Compounds identified by spectral matching in blood plasma of people with rheumatoid arthritis around the start of a diet

Rheumatoid arthritis is a chronic autoimmune disease in which inflammation targets the joints. Plasma was collected from people with the disease from two weeks before to two weeks after they began a dietary intervention the study calls the Rox diet, and all time points are pooled here. Small molecules were profiled by liquid chromatography with tandem mass spectrometry in positive and negative ion modes and named by matching fragment spectra to reference libraries.

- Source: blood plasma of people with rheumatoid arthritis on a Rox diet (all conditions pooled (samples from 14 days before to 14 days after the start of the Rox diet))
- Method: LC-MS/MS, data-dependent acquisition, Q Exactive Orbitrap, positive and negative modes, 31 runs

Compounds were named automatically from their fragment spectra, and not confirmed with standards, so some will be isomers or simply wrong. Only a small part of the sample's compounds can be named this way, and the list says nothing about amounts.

- Cortisol; found in 6 of 31 runs
- Kynurenine; found in 4 of 31 runs
- Gabapentin; found in 3 of 31 runs
- Citalopram; found in 2 of 31 runs
- Cletoquine; found in 2 of 31 runs
- Enterolactone; found in 2 of 31 runs
- Glycocholic acid; found in 2 of 31 runs
- Glycoursodeoxycholic acid; found in 2 of 31 runs
- Hydroxychloroquine; found in 2 of 31 runs

Several identifications are medicines rather than body metabolites: hydroxychloroquine, an antimalarial widely used to treat rheumatoid arthritis, together with its desethyl metabolite cletoquine, plus gabapentin and citalopram. These reflect what the participants were taking. Enterolactone is made by gut bacteria from plant lignans in the diet, and glycocholic and glycoursodeoxycholic acids are glycine-conjugated bile acids.